# Disks large homolog 4 (Dlg4) in Rattus norvegicus

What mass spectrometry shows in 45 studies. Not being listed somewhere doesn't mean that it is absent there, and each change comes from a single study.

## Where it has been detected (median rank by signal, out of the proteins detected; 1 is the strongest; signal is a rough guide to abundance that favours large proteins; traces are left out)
* medial prefrontal cortex; #170 of 4500 (1 study)
* neocortex; #200 of 3300 (1 study)
* hippocampus; #290 of 4200 (10 studies, middle half 190 to 330)
* lateral septum; #290 of 3800 (1 study)
* frontal cortex; #400 of 5800 (2 studies, 170 to 630)
* medial amygdala; #380 of 4500 (1 study)
* nucleus accumbens; #570 of 5900 (2 studies, 180 to 960)
* cerebral cortex; #560 of 3900 (1 study)
* cerebellum molecular layer; #720 of 5100 (1 study)
* brain; #620 of 3000 (8 studies, middle half 460 to 710)
* visual cortex; #650 of 1900 (1 study)
* cerebellar white matter; #1100 of 4900 (1 study)
* retina; #420 of 690 (1 study)
* spinal dorsal horn; #710 of 1700 (1 study)
* cortical neurons; #1200 of 4700 (1 study)
* spinal cord; #1400 of 5500 (4 studies, 1000 to 1900)
* neurointermediate lobe of pituitary; #2100 of 7400 (2 studies, 1600 to 2600)
* trigeminal ganglion; #2300 of 4800 (1 study)
* INS-1 832/13 cells; #2300 of 3200 (1 study)
* INS-1E cells; #6000 of 10000 (1 study)

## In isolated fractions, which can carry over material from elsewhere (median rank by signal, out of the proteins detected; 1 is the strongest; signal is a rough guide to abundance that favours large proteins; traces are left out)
* frontal cortex, synaptosomes; #120 of 6700 (1 study)
* forebrain, postsynaptic density lattice; #31 of 360 (1 study)
* prefrontal cortex, synaptosomes; #84 of 1800 (1 study)
* hippocampus, synaptosomes; #130 of 2100 (1 study)
* striatum, membranes; #230 of 2400 (1 study)
* cultured neurons, membranes; #390 of 2300 (1 study)
* hippocampus, synaptoneurosomes; #660 of 3800 (1 study)

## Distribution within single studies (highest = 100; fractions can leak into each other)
* brain 100, testis 3

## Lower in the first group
* right cerebral cortex of adult rats; MCAO with 14 days reperfusion vs sham: 1.5× (n=4)

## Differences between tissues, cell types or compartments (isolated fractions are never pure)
* Rattus norvegicus brain; synaptic vesicle fraction vs synaptosome fraction: 58× lower (n=3)
* Rattus norvegicus; liver vs brain: quantified only in brain (n=8, technical repeats)